Title: SKIC8 (Superkiller complex protein 8) in Gallus gallus

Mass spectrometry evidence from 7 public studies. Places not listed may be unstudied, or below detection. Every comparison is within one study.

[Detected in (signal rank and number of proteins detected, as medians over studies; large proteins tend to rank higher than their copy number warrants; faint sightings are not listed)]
DT40 cells  rank 1700 of 5100 (2 studies, 1500 to 2000)
DF-1 cells (Gallus gallus with Infectious bursal disease virus)  rank 1300 of 2900 (1 study)
DF-1 cells  rank 1400 of 2800 (1 study)
bursa of Fabricius (Gallus gallus with Reticuloendotheliosis virus)  rank 2100 of 5600 (1 study)
midbrain  rank 2100 of 5800 (1 study)
brain  rank 2300 of 6300 (1 study)
liver  rank 2400 of 5300 (1 study)